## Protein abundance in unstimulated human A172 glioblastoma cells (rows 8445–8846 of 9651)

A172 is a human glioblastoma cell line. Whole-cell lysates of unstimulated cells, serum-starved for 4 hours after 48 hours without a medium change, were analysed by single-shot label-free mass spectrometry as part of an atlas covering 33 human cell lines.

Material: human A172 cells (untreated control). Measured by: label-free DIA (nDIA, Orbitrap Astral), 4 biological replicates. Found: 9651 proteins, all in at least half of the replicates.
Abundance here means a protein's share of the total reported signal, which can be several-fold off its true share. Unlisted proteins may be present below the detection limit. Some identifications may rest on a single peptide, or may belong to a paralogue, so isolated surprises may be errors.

symbol,accession,abundance (ppm),found in
RNF187,Q5TA31,3.3,4/4
CNTROB,Q8N137,3.3,4/4
RNF115,Q9Y4L5,3.3,4/4
PTGIS,Q16647,3.3,4/4
TMEM69,Q5SWH9,3.3,4/4
ARAP2,Q8WZ64,3.3,4/4
DYNLT3,P51808,3.3,4/4
ANTKMT,Q9BQD7,3.3,4/4
FSIP2,Q5CZC0,3.3,4/4
GLMP,Q8WWB7,3.3,4/4
ZNF93,P35789,3.3,4/4
SOX9,P48436,3.3,4/4
RTN4RL2,Q86UN3,3.3,3/4
MCOLN1,Q9GZU1,3.3,4/4
ENTPD6,O75354,3.3,4/4
KLHL21,Q9UJP4,3.3,4/4
GANC,Q8TET4,3.3,4/4
TMEM94,Q12767,3.3,4/4
SGMS2,Q8NHU3,3.3,4/4
PLEKHG5,O94827,3.3,4/4
TMEM147,Q9BVK8,3.3,4/4
RBM41,Q96IZ5,3.3,3/4
TEK,Q02763,3.3,4/4
ZC3H10,Q96K80,3.3,4/4
C5orf34,Q96MH7,3.3,4/4
CCBE1,Q6UXH8,3.3,4/4
PGBD3,Q8N328,3.3,4/4
IL1RAPL2,Q9NP60,3.3,4/4
CDC25B,P30305,3.3,4/4
NEU3,Q9UQ49,3.3,4/4
FBXL3,Q9UKT7,3.3,4/4
RBL1,P28749,3.2,4/4
SGO2,Q562F6,3.2,4/4
POLE2,P56282,3.2,4/4
FKTN,O75072,3.2,4/4
DOT1L,Q8TEK3,3.2,4/4
FAM110A,Q9BQ89,3.2,4/4
STX19,Q8N4C7,3.2,4/4
ZNF446,Q9NWS9,3.2,4/4
IFT43,Q96FT9,3.2,4/4
CFLAR,O15519,3.2,4/4
CA5B,Q9Y2D0,3.2,4/4
CCDC180,Q9P1Z9,3.2,4/4
HRH1,P35367,3.2,4/4
YIPF2,Q9BWQ6,3.2,4/4
MBTPS1,Q14703,3.2,4/4
GRAMD2B,Q96HH9,3.2,4/4
ZNF358,Q9NW07,3.2,4/4
RBM47,A0AV96,3.2,4/4
TNNT1,P13805,3.2,3/4
MAF1,Q9H063,3.2,4/4
CINP,Q9BW66,3.2,4/4
GATAD1,Q8WUU5,3.2,4/4
SEPTIN4,O43236,3.2,4/4
CDC7,O00311,3.2,4/4
TMEM51,Q9NW97,3.2,4/4
ZNF460,Q14592,3.2,4/4
RAD51B,O15315,3.2,4/4
NECTIN3,Q9NQS3,3.2,4/4
GMCL1,Q96IK5,3.2,4/4
TNFAIP1,Q13829,3.2,4/4
SAV1,Q9H4B6,3.2,4/4
CCDC141,Q6ZP82,3.2,4/4
BHLHE40,O14503,3.2,4/4
PDCD7,Q8N8D1,3.2,4/4
FAM118A,Q9NWS6,3.2,4/4
RUNDC1,Q96C34,3.2,4/4
OSBPL7,Q9BZF2,3.2,4/4
SLC29A4,Q7RTT9,3.2,4/4
KAT2B,Q92831,3.2,4/4
MAP3K6,O95382,3.2,4/4
UBN1,Q9NPG3,3.2,4/4
PLEKHO1,Q53GL0,3.2,4/4
NR1D2,Q14995,3.2,4/4
TRIM34,Q9BYJ4,3.2,4/4
GPR179,Q6PRD1,3.1,4/4
ZNF865,P0CJ78,3.1,4/4
PDE2A,O00408,3.1,4/4
C4A,P0C0L4,3.1,4/4
TMEM161B,Q8NDZ6,3.1,4/4
FBXO5,Q9UKT4,3.1,4/4
EFNB2,P52799,3.1,4/4
PTOV1,Q86YD1,3.1,4/4
FANCE,Q9HB96,3.1,4/4
PHF20,Q9BVI0,3.1,4/4
MTMR7,Q9Y216,3.1,4/4
C2orf68,Q2NKX9,3.1,4/4
SFXN5,Q8TD22,3.1,4/4
ZNF654,Q8IZM8,3.1,4/4
MANEA,Q5SRI9,3.1,4/4
PEX7,O00628,3.1,4/4
PIGP,P57054,3.1,4/4
BMI1,P35226,3.1,4/4
ARMCX5,Q6P1M9,3.1,4/4
SMIM8,Q96KF7,3.1,4/4
DRAM2,Q6UX65,3.1,3/4
ZNF667,Q5HYK9,3.1,4/4
CARD6,Q9BX69,3.1,4/4
HASPIN,Q8TF76,3.1,4/4
TCF19,Q9Y242,3.1,4/4
HDAC10,Q969S8,3.1,4/4
CEMIP,Q8WUJ3,3.1,4/4
TMEM127,O75204,3.1,4/4
AGO4,Q9HCK5,3.1,3/4
SENP2,Q9HC62,3.1,4/4
PODXL2,Q9NZ53,3.1,4/4
DNAH17,Q9UFH2,3.1,4/4
CHST10,O43529,3.1,4/4
CBX6,O95503,3.1,4/4
SEMA5A,Q13591,3.1,4/4
FAM161A,Q3B820,3.1,4/4
POLI,Q9UNA4,3,4/4
TFAP4,Q01664,3,4/4
RPUSD1,Q9UJJ7,3,4/4
BBS4,Q96RK4,3,4/4
FRMD5,Q7Z6J6,3,4/4
TPPP,O94811,3,4/4
CCDC28A,Q8IWP9,3,4/4
SLC2A8,Q9NY64,3,4/4
DISC1,Q9NRI5,3,4/4
MICU3,Q86XE3,3,4/4
EFHC1,Q5JVL4,3,4/4
USP9Y,O00507,3,4/4
ZBTB17,Q13105,3,4/4
SPIN2B,Q9BPZ2,3,4/4
PRICKLE2,Q7Z3G6,3,4/4
SLC4A11,Q8NBS3,3,4/4
ELK3,P41970,3,4/4
METTL8,Q9H825,3,4/4
RASSF5,Q8WWW0,3,4/4
IGFBP5,P24593,3,4/4
ENOSF1,Q7L5Y1,3,4/4
ZNF174,Q15697,3,4/4
ZSCAN21,Q9Y5A6,3,4/4
SMIM13,P0DJ93,3,4/4
ZNRF1,Q8ND25,3,4/4
CENATAC,Q86UT8,3,4/4
TINF2,Q9BSI4,3,4/4
USP35,Q9P2H5,3,4/4
MPV17L2,Q567V2,3,4/4
FOXJ2,Q9P0K8,3,4/4
RIN3,Q8TB24,3,4/4
TRAF4,Q9BUZ4,3,4/4
GNG4,P50150,3,4/4
HIGD2A,Q9BW72,3,4/4
EPSTI1,Q96J88,3,2/4
DENND3,A2RUS2,3,4/4
PLCL2,Q9UPR0,3,4/4
PACSIN1,Q9BY11,3,4/4
RPUSD4,Q96CM3,3,4/4
NPAS2,Q99743,3,4/4
KCTD17,Q8N5Z5,2.9,4/4
EGFL7,Q9UHF1,2.9,4/4
FGFR1,P11362,2.9,4/4
LYSMD3,Q7Z3D4,2.9,4/4
TRAF5,O00463,2.9,4/4
AIF1L,Q9BQI0,2.9,4/4
ZDHHC18,Q9NUE0,2.9,4/4
HSCB,Q8IWL3,2.9,4/4
TMEM120B,A0PK00,2.9,4/4
MOCOS,Q96EN8,2.9,4/4
EEPD1,Q7L9B9,2.9,4/4
FLI1,Q01543,2.9,4/4
IL10RB,Q08334,2.9,4/4
DGKE,P52429,2.9,4/4
MAP3K1,Q13233,2.9,4/4
PPP1R16A,Q96I34,2.9,4/4
KLHL25,Q9H0H3,2.9,4/4
ZNF791,Q3KP31,2.9,4/4
RLIM,Q9NVW2,2.9,4/4
UBALD2,Q8IYN6,2.9,4/4
CYREN,Q9BWK5,2.9,4/4
ARHGAP6,O43182,2.9,3/4
C6orf136,Q5SQH8,2.9,4/4
SAMD8,Q96LT4,2.9,4/4
UNC13A,Q9UPW8,2.9,4/4
MEGF8,Q7Z7M0,2.9,4/4
PLEKHJ1,Q9NW61,2.9,4/4
TEDC2,Q7L2K0,2.9,4/4
PPM1M,Q96MI6,2.9,4/4
FRS3,O43559,2.9,3/4
JADE3,Q92613,2.9,4/4
ZHX1-C8orf76,Q96EF9,2.9,4/4
WNK3,Q9BYP7,2.9,4/4
USP30,Q70CQ3,2.9,4/4
ELK1,P19419,2.8,4/4
SANBR,Q6NSI8,2.8,4/4
SPANXB1,Q9NS25,2.8,4/4
TIGD1,Q96MW7,2.8,4/4
BANP,Q8N9N5,2.8,4/4
SREBF2,Q12772,2.8,4/4
OAS1,P00973,2.8,4/4
FBXO33,Q7Z6M2,2.8,4/4
NLGN2,Q8NFZ4,2.8,4/4
SLC23A2,Q9UGH3,2.8,4/4
ENDOV,Q8N8Q3,2.8,4/4
RASSF3,Q86WH2,2.8,4/4
EPHB3,P54753,2.8,4/4
MUTYH,Q9UIF7,2.8,4/4
LHFPL2,Q6ZUX7,2.8,4/4
ZNF576,Q9H609,2.8,4/4
EFHD1,Q9BUP0,2.8,4/4
CYSRT1,A8MQ03,2.8,4/4
MCRIP2,Q9BUT9,2.8,4/4
CCSER2,Q9H7U1,2.8,4/4
GYG2,O15488,2.8,4/4
RNF10,Q8N5U6,2.8,4/4
DNAL4,O96015,2.8,4/4
MXRA5,Q9NR99,2.8,4/4
SLC25A30,Q5SVS4,2.8,4/4
PLEKHB2,Q96CS7,2.8,4/4
TERF1,P54274,2.8,4/4
ANKH,Q9HCJ1,2.8,4/4
HSD3B7,Q9H2F3,2.8,4/4
SGSM3,Q96HU1,2.8,4/4
SLC46A1,Q96NT5,2.8,4/4
FZD1,Q9UP38,2.8,4/4
MTF2,Q9Y483,2.8,4/4
MSLN,Q13421,2.8,4/4
PHETA1,Q8N4B1,2.8,4/4
KRT33B,Q14525,2.8,4/4
DYRK2,Q92630,2.7,4/4
LIN52,Q52LA3,2.7,4/4
PLPP3,O14495,2.7,4/4
DENND1B,Q6P3S1,2.7,4/4
SAYSD1,Q9NPB0,2.7,4/4
MMACHC,Q9Y4U1,2.7,4/4
SLC35E2B,P0CK96,2.7,4/4
CPLANE1,Q9H799,2.7,4/4
SLC15A3,Q8IY34,2.7,4/4
MEF2A,Q02078,2.7,4/4
SPIDR,Q14159,2.7,4/4
BBS9,Q3SYG4,2.7,4/4
SARG,Q9BW04,2.7,4/4
GRK5,P34947,2.7,4/4
CEP63,Q96MT8,2.7,4/4
NUAK1,O60285,2.7,4/4
VSIG10L,Q86VR7,2.7,4/4
ZNF3,P17036,2.7,4/4
SMPD2,O60906,2.7,4/4
CKS1B,P61024,2.7,4/4
DNAJC25,Q9H1X3,2.7,4/4
BEND7,Q8N7W2,2.7,4/4
ABITRAM,Q9NX38,2.7,4/4
CD274,Q9NZQ7,2.7,4/4
RAD51D,O75771,2.7,4/4
SUGCT,Q9HAC7,2.7,4/4
PKNOX1,P55347,2.7,4/4
OGFRL1,Q5TC84,2.7,4/4
LAMA4,Q16363,2.7,4/4
MOSPD1,Q9UJG1,2.7,4/4
CYP4F12,Q9HCS2,2.7,4/4
PITPNM3,Q9BZ71,2.7,4/4
SEL1L3,Q68CR1,2.7,4/4
CDKL5,O76039,2.7,3/4
CEP162,Q5TB80,2.7,4/4
WBP1L,Q9NX94,2.7,4/4
DEF8,Q6ZN54,2.7,4/4
KDM8,Q8N371,2.7,4/4
TRAF1,Q13077,2.7,4/4
RGPD5,Q99666,2.7,4/4
SPOP,O43791,2.7,4/4
BCL7A,Q4VC05,2.7,4/4
ZNF829,Q3KNS6,2.7,4/4
ANKS6,Q68DC2,2.6,4/4
KIF4B,Q2VIQ3,2.6,4/4
ZNF362,Q5T0B9,2.6,4/4
IFT46,Q9NQC8,2.6,4/4
VPS37D,Q86XT2,2.6,4/4
IP6K2,Q9UHH9,2.6,4/4
ZFP36L2,P47974,2.6,4/4
SLC25A35,Q3KQZ1,2.6,4/4
PARD3B,Q8TEW8,2.6,4/4
ELFN1,P0C7U0,2.6,4/4
ZNF597,Q96LX8,2.6,4/4
SARAF,Q96BY9,2.6,4/4
HERPUD2,Q9BSE4,2.6,4/4
ZC3H12A,Q5D1E8,2.6,4/4
PPP2R3C,Q969Q6,2.6,4/4
FZD7,O75084,2.6,4/4
TTLL4,Q14679,2.6,4/4
PARD6A,Q9NPB6,2.6,4/4
B3GNTL1,Q67FW5,2.6,4/4
KIAA0586,Q9BVV6,2.6,4/4
RNF141,Q8WVD5,2.6,4/4
VLDLR,P98155,2.6,4/4
PDE8A,O60658,2.6,4/4
ORMDL2,Q53FV1,2.6,4/4
HMGN3,Q15651,2.6,4/4
SLC35A3,Q9Y2D2,2.6,4/4
E2F3,O00716,2.6,4/4
ESCO1,Q5FWF5,2.6,4/4
IPP,Q9Y573,2.6,4/4
HOXC13,P31276,2.6,4/4
MKS1,Q9NXB0,2.6,4/4
ZNF280D,Q6N043,2.6,4/4
JCAD,Q9P266,2.6,4/4
BTBD10,Q9BSF8,2.6,4/4
AKIRIN2,Q53H80,2.6,4/4
ANKRD49,Q8WVL7,2.6,4/4
SMIM19,Q96E16,2.6,4/4
TMEM59L,Q9UK28,2.6,4/4
USP37,Q86T82,2.6,4/4
RNF166,Q96A37,2.5,4/4
CEP72,Q9P209,2.5,4/4
MARK4,Q96L34,2.5,4/4
DCAF5,Q96JK2,2.5,4/4
AMH,P03971,2.5,4/4
TMEM14B,Q9NUH8,2.5,3/4
TRAK1,Q9UPV9,2.5,4/4
SOCS2,O14508,2.5,4/4
NFKBIL1,Q9UBC1,2.5,4/4
ZNF561,Q8N587,2.5,4/4
PURG,Q9UJV8,2.5,4/4
MKX,Q8IYA7,2.5,4/4
SEMA4D,Q92854,2.5,4/4
ZNF224,Q9NZL3,2.5,4/4
PHLDB3,Q6NSJ2,2.5,4/4
TGDS,O95455,2.5,4/4
IMMP2L,Q96T52,2.5,3/4
CASKIN1,Q8WXD9,2.5,3/4
ZNF639,Q9UID6,2.5,4/4
CMC4,P56277,2.5,4/4
MTBP,Q96DY7,2.5,4/4
LCOR,Q96JN0,2.5,4/4
ZNF888,P0CJ79,2.5,4/4
KATNBL1,Q9H079,2.5,4/4
ANGEL1,Q9UNK9,2.5,4/4
NPRL2,Q8WTW4,2.5,4/4
CYB561D1,Q8N8Q1,2.5,4/4
AP5M1,Q9H0R1,2.5,3/4
PDE5A,O76074,2.5,4/4
ANKRD62,A6NC57,2.5,3/4
DLG4,P78352,2.5,4/4
KIZ,Q2M2Z5,2.5,4/4
RUBCN,Q92622,2.5,4/4
CRLF1,O75462,2.5,4/4
SLC35C1,Q96A29,2.5,4/4
METTL25,Q8N6Q8,2.5,4/4
FAM76A,Q8TAV0,2.5,4/4
GRID1,Q9ULK0,2.5,4/4
GPC4,O75487,2.5,4/4
ANKRD2,Q9GZV1,2.5,4/4
ALPK1,Q96QP1,2.5,4/4
SP4,Q02446,2.5,4/4
JMJD7,P0C870,2.5,4/4
TSC22D3,Q99576,2.5,4/4
MLLT6,P55198,2.4,4/4
KLHL12,Q53G59,2.4,4/4
ERG,P11308,2.4,4/4
ZNF14,P17017,2.4,4/4
ZNF740,Q8NDX6,2.4,4/4
H2BC18/H2BC9,Q5QNW6,2.4,4/4
RAB40B,Q12829,2.4,4/4
ATP6V0A4,Q9HBG4,2.4,2/4
SEMA3B,Q13214,2.4,4/4
KLF5,Q13887,2.4,4/4
ZNF22,P17026,2.4,4/4
KCTD2,Q14681,2.4,4/4
TNFAIP3,P21580,2.4,4/4
PIK3IP1,Q96FE7,2.4,4/4
TUBD1,Q9UJT1,2.4,4/4
BLZF1,Q9H2G9,2.4,4/4
POLH,Q9Y253,2.4,4/4
MAML2,Q8IZL2,2.4,4/4
ADCY5,O95622,2.4,4/4
CLK1,P49759,2.4,4/4
ZBTB41,Q5SVQ8,2.4,4/4
KIAA0753,Q2KHM9,2.4,4/4
BMPR1A,P36894,2.4,4/4
ZFP90,Q8TF47,2.4,4/4
ZBTB45,Q96K62,2.4,4/4
SENP5,Q96HI0,2.4,4/4
RECK,O95980,2.4,4/4
PAQR4,Q8N4S7,2.4,4/4
ACACB,O00763,2.4,4/4
CYB561,P49447,2.4,4/4
CBY1,Q9Y3M2,2.4,4/4
KIF5A,Q12840,2.4,4/4
TRO,Q12816,2.4,4/4
JADE2,Q9NQC1,2.4,4/4
DNAAF3,Q8N9W5,2.4,4/4
UBE3D,Q7Z6J8,2.4,4/4
IFI44,Q8TCB0,2.4,4/4
HLA-F,P30511,2.4,4/4
GAS8,O95995,2.4,4/4
WDR83OS,Q9Y284,2.4,4/4
ZCCHC7,Q8N3Z6,2.4,4/4
PCLO,Q9Y6V0,2.4,4/4
MAPK6,Q16659,2.4,4/4
FAAP20,Q6NZ36,2.4,4/4
MLF1,P58340,2.4,4/4
GRK4,P32298,2.4,4/4
TSPYL4,Q9UJ04,2.4,4/4
TMTC2,Q8N394,2.4,4/4
DPF1,Q92782,2.4,4/4
DPH7,Q9BTV6,2.4,4/4
SSBP2,P81877,2.4,4/4
VSIG10,Q8N0Z9,2.4,4/4
SHQ1,Q6PI26,2.4,4/4
RGS7,P49802,2.4,4/4
SEMA7A,O75326,2.4,4/4